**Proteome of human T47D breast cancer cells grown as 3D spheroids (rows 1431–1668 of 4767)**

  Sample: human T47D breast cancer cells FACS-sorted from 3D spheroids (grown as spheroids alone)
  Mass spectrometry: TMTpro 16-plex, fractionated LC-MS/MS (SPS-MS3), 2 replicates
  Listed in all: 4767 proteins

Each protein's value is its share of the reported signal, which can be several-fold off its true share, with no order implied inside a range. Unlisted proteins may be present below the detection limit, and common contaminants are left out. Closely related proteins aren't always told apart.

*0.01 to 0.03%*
  AARSD1 – Alanyl-tRNA editing protein Aarsd1 [Q9BTE6]
  ABHD10 – Palmitoyl-protein thioesterase ABHD10, mitochondrial [Q9NUJ1]
  ACAA2 – 3-ketoacyl-CoA thiolase, mitochondrial [P42765]
  ACADS – Short-chain specific acyl-CoA dehydrogenase, mitochondrial [P16219]
  ACOT9 – Acyl-coenzyme A thioesterase 9, mitochondrial [Q9Y305]
  ACSF2 – Medium-chain acyl-CoA ligase ACSF2, mitochondrial [Q96CM8]
  ACSS2 – Acetyl-coenzyme A synthetase, cytoplasmic [Q9NR19]
  ADI1 – Acireductone dioxygenase [Q9BV57]
  ADNP – Activity-dependent neuroprotector homeobox protein [Q9H2P0]
  ADPRS – ADP-ribosylhydrolase ARH3 [Q9NX46]
  AFG2A – ATPase family gene 2 protein homolog A [Q8NB90]
  AKR1B1 – Aldo-keto reductase family 1 member B1 [P15121]
  AKR1C3 – Aldo-keto reductase family 1 member C3 [P42330]
  ALCAM – CD166 antigen [Q13740]
  ALDH16A1 – Aldehyde dehydrogenase family 16 member A1 [Q8IZ83]
  ALDH5A1 – Succinate-semialdehyde dehydrogenase, mitochondrial [P51649]
  ANKFY1 – Rabankyrin-5 [Q9P2R3]
  AP1M2 – AP-1 complex subunit mu-2 [Q9Y6Q5]
  AP2S1 – AP-2 complex subunit sigma [P53680]
  APPL1 – DCC-interacting protein 13-alpha [Q9UKG1]
  AQR – RNA helicase aquarius [O60306]
  ARFGAP3 – ADP-ribosylation factor GTPase-activating protein 3 [Q9NP61]
  ARFGEF1 – Brefeldin A-inhibited guanine nucleotide-exchange protein 1 [Q9Y6D6]
  ARHGAP27 – Rho GTPase-activating protein 27 [Q6ZUM4]
  ARHGEF1 – Rho guanine nucleotide exchange factor 1 [Q92888]
  ARPC3 – Actin-related protein 2/3 complex subunit 3 [O15145]
  ASAH1 – Acid ceramidase [Q13510]
  ATP5PD – ATP synthase peripheral stalk subunit d, mitochondrial [O75947]
  BLMH – Bleomycin hydrolase [Q13867]
  BRD4 – Bromodomain-containing protein 4 [O60885]
  BYSL – Bystin [Q13895]
  C3 – Complement C3 [P01024]
  CAT – Catalase [P04040]
  CBL – E3 ubiquitin-protein ligase CBL [P22681]
  CBR3 – Carbonyl reductase [NADPH] 3 [O75828]
  CCDC22 – Coiled-coil domain-containing protein 22 [O60826]
  CDH1 – Cadherin-1 [P12830]
  CDK5 – Cyclin-dependent kinase 5 [Q00535]
  CETN2 – Centrin-2 [P41208]
  CHERP – Calcium homeostasis endoplasmic reticulum protein [Q8IWX8]
  CHMP3 – Charged multivesicular body protein 3 [Q9Y3E7]
  CHMP4B – Charged multivesicular body protein 4b [Q9H444]
  CIAO1 – Probable cytosolic iron-sulfur protein assembly protein CIAO1 [O76071]
  CLPP – ATP-dependent Clp protease proteolytic subunit, mitochondrial [Q16740]
  COL12A1 – Collagen alpha-1(XII) chain [Q99715]
  COPG2 – Coatomer subunit gamma-2 [Q9UBF2]
  CORO1C – Coronin-1C [Q9ULV4]
  CRYZL1 – Quinone oxidoreductase-like protein 1 [O95825]
  CSNK2B – Casein kinase II subunit beta [P67870]
  CTBP2 – C-terminal-binding protein 2 [P56545]
  DBT – Lipoamide acyltransferase component of branched-chain alpha-keto acid dehydrogenase complex, mitochondrial [P11182]
  DCPS – m7GpppX diphosphatase [Q96C86]
  DCUN1D1 – DCN1-like protein 1 [Q96GG9]
  DDX50 – ATP-dependent RNA helicase DDX50 [Q9BQ39]
  DHX16 – Pre-mRNA-splicing factor ATP-dependent RNA helicase DHX16 [O60231]
  DHX8 – ATP-dependent RNA helicase DHX8 [Q14562]
  DKC1 – H/ACA ribonucleoprotein complex subunit DKC1 [O60832]
  DNAJA1 – DnaJ homolog subfamily A member 1 [P31689]
  DPP9 – Dipeptidyl peptidase 9 [Q86TI2]
  DUSP12 – Dual specificity protein phosphatase 12 [Q9UNI6]
  DYNC1LI2 – Cytoplasmic dynein 1 light intermediate chain 2 [O43237]
  EIF1AY – Eukaryotic translation initiation factor 1A, Y-chromosomal [O14602]
  EIF2B3 – Translation initiation factor eIF2B subunit gamma [Q9NR50]
  ELOB – Elongin-B [Q15370]
  ELP1 – Elongator complex protein 1 [O95163]
  EPM2AIP1 – EPM2A-interacting protein 1 [Q7L775]
  EPN1 – Epsin-1 [Q9Y6I3]
  EPS15L1 – Epidermal growth factor receptor substrate 15-like 1 [Q9UBC2]
  EPS8 – Epidermal growth factor receptor kinase substrate 8 [Q12929]
  ERP44 – Endoplasmic reticulum resident protein 44 [Q9BS26]
  EXOC4 – Exocyst complex component 4 [Q96A65]
  EXOSC2 – Exosome complex component RRP4 [Q13868]
  FAM114A2 – Protein FAM114A2 [Q9NRY5]
  FERMT2 – Fermitin family homolog 2 [Q96AC1]
  FKBP9 – Peptidyl-prolyl cis-trans isomerase FKBP9 [O95302]
  FN3K – Fructosamine-3-kinase [Q9H479]
  FTO – Alpha-ketoglutarate-dependent dioxygenase FTO [Q9C0B1]
  FTSJ3 – pre-rRNA 2'-O-ribose RNA methyltransferase FTSJ3 [Q8IY81]
  GATD3 – Glutamine amidotransferase-like class 1 domain-containing protein 3, mitochondrial [P0DPI2]
  GCC2 – GRIP and coiled-coil domain-containing protein 2 [Q8IWJ2]
  GFAP – Glial fibrillary acidic protein [K7EPI4]
  GLS – Glutaminase kidney isoform, mitochondrial [O94925]
  GMDS – GDP-mannose 4,6 dehydratase [O60547]
  GMFB – Glia maturation factor beta [P60983]
  GMPPB – Mannose-1-phosphate guanylyltransferase catalytic subunit beta [Q9Y5P6]
  GORASP2 – Golgi reassembly-stacking protein 2 [Q9H8Y8]
  GSK3A – Glycogen synthase kinase-3 alpha [P49840]
  GSR – Glutathione reductase, mitochondrial [P00390]
  GTF3C5 – General transcription factor 3C polypeptide 5 [Q9Y5Q8]
  H2AC18 – Histone H2A type 2-A [Q6FI13]
  H2AZ1 – Histone H2A.Z [P0C0S5]
  HDAC1 – Histone deacetylase 1 [Q13547]
  HEBP1 – Heme-binding protein 1 [Q9NRV9]
  HIP1 – Huntingtin-interacting protein 1 [O00291]
  HSDL2 – Hydroxysteroid dehydrogenase-like protein 2 [Q6YN16]
  IAH1 – Isoamyl acetate-hydrolyzing esterase 1 homolog [Q2TAA2]
  IDH3B – Isocitrate dehydrogenase [NAD] subunit beta, mitochondrial [O43837]
  IK – Protein Red [Q13123]
  ILK – Scaffold protein ILK [Q13418]
  INF2 – Inverted formin-2 [Q27J81]
  IPO4 – Importin-4 [Q8TEX9]
  ITGA6 – Integrin alpha-6 [P23229]
  ITPK1 – Inositol-tetrakisphosphate 1-kinase [Q13572]
  JMJD6 – Bifunctional arginine demethylase and lysyl-hydroxylase JMJD6 [Q6NYC1]
  KIF11 – Kinesin-like protein KIF11 [P52732]
  LARP4B – La-related protein 4B [Q92615]
  LLGL2 – LLGL scribble cell polarity complex component 2 [Q6P1M3]
  LRRC40 – Leucine-rich repeat-containing protein 40 [Q9H9A6]
  LSS – Lanosterol synthase [P48449]
  MAPK3 – Mitogen-activated protein kinase 3 [P27361]
  MAPT – Microtubule-associated protein tau [P10636]
  MBD3 – Methyl-CpG-binding domain protein 3 [O95983]
  MCCC1 – Methylcrotonoyl-CoA carboxylase subunit alpha, mitochondrial [Q96RQ3]
  MDC1 – Mediator of DNA damage checkpoint protein 1 [Q14676]
  ME1 – NADP-dependent malic enzyme [P48163]
  MORF4L1 – Mortality factor 4-like protein 1 [Q9UBU8]
  MPRIP – Myosin phosphatase Rho-interacting protein [Q6WCQ1]
  MRPS27 – Small ribosomal subunit protein mS27 [Q92552]
  MTR – Methionine synthase [Q99707]
  MYEF2 – Myelin expression factor 2 [A0A0A0MR39]
  MYL6 – Myosin light polypeptide 6 [P60660]
  MYO18A – Unconventional myosin-XVIIIa [Q92614]
  NDRG1 – Protein NDRG1 [Q92597]
  NFKB2 – Nuclear factor NF-kappa-B p100 subunit [Q00653]
  NFS1 – Cysteine desulfurase [Q9Y697]
  NHLRC2 – NHL repeat-containing protein 2 [Q8NBF2]
  NIF3L1 – NIF3-like protein 1 [Q9GZT8]
  NIPSNAP1 – Protein NipSnap homolog 1 [Q9BPW8]
  NLRP2 – NACHT, LRR and PYD domains-containing protein 2 [Q9NX02]
  NMI – N-myc-interactor [Q13287]
  NOL11 – Nucleolar protein 11 [Q9H8H0]
  NOSIP – Nitric oxide synthase-interacting protein [Q9Y314]
  NT5DC1 – 5'-nucleotidase domain-containing protein 1 [Q5TFE4]
  NUDCD1 – NudC domain-containing protein 1 [Q96RS6]
  NUDT16 – U8 snoRNA-decapping enzyme [Q96DE0]
  NUDT3 – Diphosphoinositol polyphosphate phosphohydrolase 1 [O95989]
  NUDT9 – ADP-ribose pyrophosphatase, mitochondrial [Q9BW91]
  NUP107 – Nuclear pore complex protein Nup107 [P57740]
  OGFR – Opioid growth factor receptor [Q9NZT2]
  OPTN – Optineurin [Q96CV9]
  OS9 – Protein OS-9 [Q13438]
  OXCT1 – Succinyl-CoA:3-ketoacid coenzyme A transferase 1, mitochondrial [P55809]
  P3H1 – Prolyl 3-hydroxylase 1 [Q32P28]
  P4HA2 – Prolyl 4-hydroxylase subunit alpha-2 [O15460]
  PAAF1 – Proteasomal ATPase-associated factor 1 [Q9BRP4]
  PBDC1 – Protein PBDC1 [Q9BVG4]
  PBK – Lymphokine-activated killer T-cell-originated protein kinase [Q96KB5]
  PCM1 – Pericentriolar material 1 protein [Q15154]
  PCYT2 – Ethanolamine-phosphate cytidylyltransferase [Q99447]
  PDCD11 – Protein RRP5 homolog [Q14690]
  PDCL3 – Phosducin-like protein 3 [Q9H2J4]
  PES1 – Pescadillo homolog [O00541]
  PHPT1 – 14 kDa phosphohistidine phosphatase [Q9NRX4]
  PIN1 – Peptidyl-prolyl cis-trans isomerase NIMA-interacting 1 [Q13526]
  PIR – Pirin [O00625]
  PLCB3 – 1-phosphatidylinositol 4,5-bisphosphate phosphodiesterase beta-3 [Q01970]
  PLD3 – 5'-3' exonuclease PLD3 [Q8IV08]
  POLDIP2 – Polymerase delta-interacting protein 2 [Q9Y2S7]
  POLR2H – DNA-directed RNA polymerases I, II, and III subunit RPABC3 [P52434]
  PPIE – Peptidyl-prolyl cis-trans isomerase E [Q9UNP9]
  PPIL1 – Peptidyl-prolyl cis-trans isomerase-like 1 [Q9Y3C6]
  PPP1CB – Serine/threonine-protein phosphatase PP1-beta catalytic subunit [P62140]
  PPP5C – Serine/threonine-protein phosphatase 5 [P53041]
  PREX1 – Phosphatidylinositol 3,4,5-trisphosphate-dependent Rac exchanger 1 protein [Q8TCU6]
  PRP4K – Serine/threonine-protein kinase PRP4 homolog [Q13523]
  PRPF3 – U4/U6 small nuclear ribonucleoprotein Prp3 [O43395]
  PRRC2A – Protein PRRC2A [P48634]
  PSMB6 – Proteasome subunit beta type-6 [P28072]
  PSMD8 – 26S proteasome non-ATPase regulatory subunit 8 [P48556]
  PTGES2 – Prostaglandin E synthase 2 [Q9H7Z7]
  PTPRF – Receptor-type tyrosine-protein phosphatase F [P10586]
  PURB – Transcriptional regulator protein Pur-beta [Q96QR8]
  PWP2 – Periodic tryptophan protein 2 homolog [Q15269]
  PYM1 – Partner of Y14 and mago [Q9BRP8]
  QDPR – Dihydropteridine reductase [P09417]
  QPRT – Nicotinate-nucleotide pyrophosphorylase [carboxylating] [Q15274]
  RAB18 – Ras-related protein Rab-18 [Q9NP72]
  RAB3GAP2 – Rab3 GTPase-activating protein non-catalytic subunit [Q9H2M9]
  RAB6A – Ras-related protein Rab-6A [P20340]
  RALB – Ras-related protein Ral-B [P11234]
  RANBP1 – Ran-specific GTPase-activating protein [P43487]
  RAVER1 – Ribonucleoprotein PTB-binding 1 [Q8IY67]
  RBBP5 – Retinoblastoma-binding protein 5 [Q15291]
  REXO2 – Oligoribonuclease, mitochondrial [Q9Y3B8]
  RIC8A – Chaperone Ric-8A [Q9NPQ8]
  RNF40 – E3 ubiquitin-protein ligase BRE1B [O75150]
  RNMT – mRNA cap guanine-N(7) methyltransferase [O43148]
  ROCK1 – Rho-associated protein kinase 1 [Q13464]
  RPL18A – Large ribosomal subunit protein eL20 [Q02543]
  RPL34 – Large ribosomal subunit protein eL34 [P49207]
  RPL8 – Large ribosomal subunit protein uL2 [P62917]
  RPLP2 – Large ribosomal subunit protein P2 [P05387]
  RPRD2 – Regulation of nuclear pre-mRNA domain-containing protein 2 [Q5VT52]
  RPS12 – Small ribosomal subunit protein eS12 [P25398]
  RPS14 – Small ribosomal subunit protein uS11 [P62263]
  RPS15 – Small ribosomal subunit protein uS19 [P62841]
  RPS6KA1 – Ribosomal protein S6 kinase alpha-1 [Q15418]
  RPS6KB1 – Ribosomal protein S6 kinase beta-1 [P23443]
  SARNP – SAP domain-containing ribonucleoprotein [P82979]
  SCYL1 – N-terminal kinase-like protein [Q96KG9]
  SDSL – Serine dehydratase-like [Q96GA7]
  SETD7 – Histone-lysine N-methyltransferase SETD7 [Q8WTS6]
  SHMT1 – Serine hydroxymethyltransferase, cytosolic [P34896]
  SKP1 – S-phase kinase-associated protein 1 [P63208]
  SMARCB1 – SWI/SNF-related matrix-associated actin-dependent regulator of chromatin subfamily B member 1 [Q12824]
  SNRPB2 – U2 small nuclear ribonucleoprotein B'' [P08579]
  SNRPD1 – Small nuclear ribonucleoprotein Sm D1 [P62314]
  SNRPG – Small nuclear ribonucleoprotein G [P62308]
  SPAG7 – Sperm-associated antigen 7 [O75391]
  SQSTM1 – Sequestosome-1 [Q13501]
  STAMBP – STAM-binding protein [O95630]
  STAU2 – Double-stranded RNA-binding protein Staufen homolog 2 [Q9NUL3]
  STRN – Striatin [O43815]
  SUCLG1 – Succinate--CoA ligase [ADP/GDP-forming] subunit alpha, mitochondrial [P53597]
  SVIL – Supervillin [O95425]
  TBC1D13 – TBC1 domain family member 13 [Q9NVG8]
  TES – Testin [Q9UGI8]
  TIGD6 – Tigger transposable element-derived protein 6 [Q17RP2]
  TOR1B – Torsin-1B [O14657]
  TRIP10 – Cdc42-interacting protein 4 [Q15642]
  TXN – Thioredoxin [P10599]
  UBA3 – NEDD8-activating enzyme E1 catalytic subunit [Q8TBC4]
  UBL4A – Ubiquitin-like protein 4A [P11441]
  UBXN7 – UBX domain-containing protein 7 [O94888]
  USP39 – Ubiquitin carboxyl-terminal hydrolase 39 [Q53GS9]
  VASP – Vasodilator-stimulated phosphoprotein [P50552]
  VCPIP1 – Deubiquitinating protein VCPIP1 [Q96JH7]
  VPS45 – Vacuolar protein sorting-associated protein 45 [Q9NRW7]
  WBP11 – WW domain-binding protein 11 [Q9Y2W2]
  WDHD1 – WD repeat and HMG-box DNA-binding protein 1 [O75717]
  WDR77 – Methylosome protein WDR77 [Q9BQA1]
  XPO7 – Exportin-7 [Q9UIA9]
  YARS2 – Tyrosine--tRNA ligase, mitochondrial [Q9Y2Z4]
  YTHDF3 – YTH domain-containing family protein 3 [Q7Z739]
  ZC3H14 – Zinc finger CCCH domain-containing protein 14 [Q6PJT7]
  ZC3H4 – Zinc finger CCCH domain-containing protein 4 [Q9UPT8]
  ZMAT2 – Zinc finger matrin-type protein 2 [Q96NC0]
  ZNF207 – BUB3-interacting and GLEBS motif-containing protein ZNF207 [O43670]